# AGM2 Arabinogalactan O-methyltransferase 2 in Arabidopsis thaliana

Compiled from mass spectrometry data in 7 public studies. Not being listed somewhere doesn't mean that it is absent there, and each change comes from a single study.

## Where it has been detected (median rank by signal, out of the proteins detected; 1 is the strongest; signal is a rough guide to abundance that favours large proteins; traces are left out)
  root: no. 2300 of 4800 (3 studies, 1400 to 2300)
  leaf epidermis: no. 2500 of 3700 (1 study)
  whole plant: no. 5600 of 8400 (2 studies, 4200 to 7100)

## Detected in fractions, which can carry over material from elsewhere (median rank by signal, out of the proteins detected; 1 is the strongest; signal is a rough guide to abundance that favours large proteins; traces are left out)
  root, plasma membrane: no. 830 of 4800 (1 study)

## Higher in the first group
  nitrogen starvation vs control with nitrogen, in atg8 nine-gene mutant — Arabidopsis thaliana plants — 2.1× (n=4)

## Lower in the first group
  carbon starvation vs control with carbon, in atg7 knockout — Arabidopsis thaliana plants — 2.7× (n=4)